Title: F-box/LRR-repeat protein 15 (FBXL15), Homo sapiens

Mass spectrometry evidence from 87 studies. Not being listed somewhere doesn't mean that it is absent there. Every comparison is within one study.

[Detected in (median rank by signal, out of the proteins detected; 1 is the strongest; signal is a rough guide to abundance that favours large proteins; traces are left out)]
  OVCAR-8 cells — #710 of 6000 (1 study)
  germinal vesicle oocytes — #1700 of 6000 (1 study)
  Caco-2 cells — #2700 of 6000 (2 studies, 1900 to 3400)
  iPSC-derived dopaminergic neurons — #3300 of 8800 (1 study)
  Purkinje cells — #2200 of 3400 (1 study)
  prostate cancer cells — #3800 of 9600 (1 study)
  22Rv1 cells — #3100 of 5400 (2 studies, 2800 to 3400)
  cerebral cortex — #3100 of 5500 (1 study)
  pancreatic islets — #3600 of 6900 (1 study)
  stem cell-derived islets — #3100 of 4700 (1 study)
  NCI-H660 cells — #4600 of 9500 (1 study)
  induced neurons — #4400 of 8700 (2 studies, 3600 to 5100)
  CA1 region of hippocampus — #3500 of 5300 (1 study)
  hippocampus — #3500 of 5300 (1 study)
  OE33 cells — #3500 of 5500 (1 study)
  OV81.2 cells — #4200 of 7200 (1 study)
  iPSC-derived midbrain progenitor cells — #4000 of 6700 (1 study)
  SUM159PT cells — #3700 of 5500 (1 study)
  SK-N-BE(2) cells — #4300 of 7600 (1 study)
  trophectoderm-like cells — #4700 of 8600 (1 study)
  organotypic epidermis — #4300 of 6700 (1 study)
  telencephalic organoids — #4000 of 5900 (1 study)
  2-cell embryo — #4100 of 6100 (1 study)
  BE(2)-C cells — #4600 of 7400 (1 study)
  lentoid bodies — #5000 of 8700 (1 study)
  microglia — #4600 of 7200 (1 study)
  NCI-H2030 cells — #4200 of 6200 (1 study)
  cultured adipocytes — #4200 of 6000 (1 study)
  kidney — #4400 of 6400 (1 study)
  DLD-1 cells — #5300 of 9300 (2 studies, 4500 to 6100)
  MCF7 cells — #5000 of 8300 (3 studies, 2800 to 5400)
  MDA-MB-231 cells — #5300 of 9300 (2 studies, 4200 to 6400)
  HEK293T cells — #4800 of 7600 (8 studies, middle half 3900 to 5300)
  LNCaP cells — #5200 of 8800 (1 study)
  HepG2 cells — #5100 of 8400 (2 studies, 4200 to 6100)
  KM12C cells — #4600 of 6800 (1 study)
  MFM223 and MDA-MB-231 cells — #4700 of 6900 (1 study)
  white matter — #4700 of 6900 (1 study)
  induced pluripotent stem cells — #5200 of 7900 (5 studies, 4000 to 6100)
  MM.1S cells — #5100 of 7600 (2 studies, 4400 to 5800)
  TT cells — #5300 of 8100 (1 study)
  HEK293 cells — #5500 of 8700 (3 studies, 5300 to 5700)
  K562 cells — #5200 of 7800 (2 studies, 4600 to 5900)
  PANC-1 cells — #5500 of 8400 (1 study)
  Jurkat cells — #5400 of 8000 (2 studies, 4400 to 6300)
  Huh7 cells — #6300 of 11000 (1 study)
  LS180 cells — #6300 of 11000 (1 study)
  HMC3 cells — #5700 of 8200 (1 study)
  NCI-H929 cells — #5900 of 8500 (1 study)
  COR-L24 cells — #5900 of 8500 (1 study)
  PC-3 cells — #6100 of 9000 (1 study)
  Merkel cell carcinoma xenograft tumor (Homo sapiens with Mus musculus) — #6700 of 11000 (1 study)
  prefrontal cortex — #6000 of 8500 (1 study)
  U2OS cells — #6000 of 8700 (1 study)
  SK-MEL-28 cells — #6800 of 11000 (1 study)
  HCT116 cells — #6900 of 11000 (1 study)
  MDA-MB-468 cells — #7200 of 11000 (1 study)

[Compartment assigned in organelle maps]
  cytosol — HEK293 cells, SGBS adipocytes, SGBS preadipocytes, iNeurons
  cytosol, including cytoskeleton — MCF7 cells

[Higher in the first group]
  22Rv1 prostate cancer cells vs benign RWPE-1 cells, both in MEM, in human 22Rv1 prostate cancer cells vs human RWPE-1 benign prostate epithelial cells: 4.7x (n=3)
  14 days of differentiation (PBS) vs undifferentiated, in human neural stem cells differentiated in culture for 14 days vs human neural stem cells in culture: quantified only in PBS (n=3)
  gefitinib-resistant HCC827/GR vs parental HCC827, in human HCC827 lung adenocarcinoma cells: 1.6x (n=3)
  TGFB1 (10 ng/mL, 48 h) vs untreated, in human HCCLM3 hepatocellular carcinoma cells: 1.6x (n=3)
  auxin-induced UPF1 depletion (24 h) vs DMSO, in human HCT116 cells with auxin-inducible degron-tagged UPF1: 1.8x (n=4)
  induced hepatocytes vs iPSCs, both control, in induced hepatocytes differentiated from human iPSCs in culture vs human induced pluripotent stem cells: 1.7x (n=5)
  Ngn2-induced neurons (18 days) vs hiPSCs, in human hiPSC-derived Ngn2-induced neurons vs human hiPSCs: 3.4x (n=2)
  day 7 of neuronal induction vs undifferentiated iPSCs, in human iPSC-derived cells carrying doxycycline-inducible NGN2, cultured feeder-free: 3x (n=3)
  day 14 of neuronal induction vs undifferentiated iPSCs, in human iPSC-derived cells carrying doxycycline-inducible NGN2, cultured feeder-free: 3.4x (n=3)
  day 10 of neuronal differentiation vs undifferentiated iPSCs, in human KOLF2.1J iPSCs differentiated into neurons in culture: 2.2x (n=5)
  day 14 of neuronal differentiation vs undifferentiated iPSCs, in human KOLF2.1J iPSCs differentiated into neurons in culture: 2.8x (n=5)
  day 21 of neuronal differentiation vs undifferentiated iPSCs, in human KOLF2.1J iPSCs differentiated into neurons in culture: 2.8x (n=5)
  day 28 of neuronal differentiation vs undifferentiated iPSCs, in human KOLF2.1J iPSCs differentiated into neurons in culture: 2.7x (n=5)
  day 21 of differentiation vs day 0 iPSCs, in human Ff-I01 iPSCs differentiated into hepatocyte-like cells in 2D culture: 1.7x (n=3)
  LNCaP prostate cancer cells vs benign RWPE-1 cells, both in MEM, in human LNCaP prostate cancer cells vs human RWPE-1 benign prostate epithelial cells: 1.8x (n=3)
  ONECUT2 induction with doxycycline vs uninduced, in human NCI-H510 small cell lung cancer cells with doxycycline-inducible ONECUT2: 1.8x (n=4)
  RMC-7977 (168 h) vs DMSO, in human PANC-1 pancreatic cancer cells: 2x (n=3)
  JWJ-01-306 (3 days) vs DMSO, in human pancreatic ductal adenocarcinoma cells: 1.5x (n=3)
  JWJ-01-306 (5 days) vs DMSO, in human pancreatic ductal adenocarcinoma cells: 1.8x (n=3)
  sotorasib plus JWJ-01-306 vs sotorasib alone (5 days), in human pancreatic ductal adenocarcinoma cells: 1.6x (n=3)
  compound T (48 h) vs DMSO, in human PC3 cells: 1.6x (n=3)
  rosiglitazone vs DMSO (8 days), in in vitro differentiated human SGBS adipocytes: 1.7x (n=3)
  10 µM TBBPS vs DMSO (8 days), in in vitro differentiated human SGBS adipocytes: 1.7x (n=4)
  10 µM TCBPS vs DMSO (8 days), in in vitro differentiated human SGBS adipocytes: 1.7x (n=4)
  differentiation for 10 days vs undifferentiated, wild type, in human SH-SY5Y neuroblastoma cells: 1.7x (n=3)

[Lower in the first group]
  CB039 (24 h) vs DMSO, in human HCT-116 colon cancer cells: 3.1x (n=4)
  CB093 (24 h) vs DMSO, in human HCT-116 colon cancer cells: 2.1x (n=4)
  chronic heat stress 39 °C for 1 day vs 37 °C, wild type, in human HEK293T cells: 1.6x (n=3)
  tamoxifen-resistant (TAMR) vs parental, both serum-starved and unstimulated, in human MCF7 breast cancer cells: 1.7x (n=3)
  dexamethasone plus spironolactone 10 µM vs solvent control, in human MM1.S multiple myeloma cells: 2.5x (n=4)

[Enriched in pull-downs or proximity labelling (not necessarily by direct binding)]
  ubiquitin pull-down vs empty beads, in Strep-Tactin pull-downs from human HEK293T cell lysate: quantified only in ubiquitin (n=3)

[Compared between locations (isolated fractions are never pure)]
  nucleus vs cytosol, resting cells, in Homo sapiens CD4+ T cells: 2.2x lower (n=3)
  membrane/organelle fraction vs cytosol, resting cells, in Homo sapiens CD4+ T cells: 2x lower (n=3)
  islets vs exocrine tissue, non-pregnant, in Homo sapiens: 1.8x higher (n=6)
  PC3 vs 22RV1 cells, both vehicle controls in full medium, in Homo sapiens: quantified only in 22RV1 control (n=2)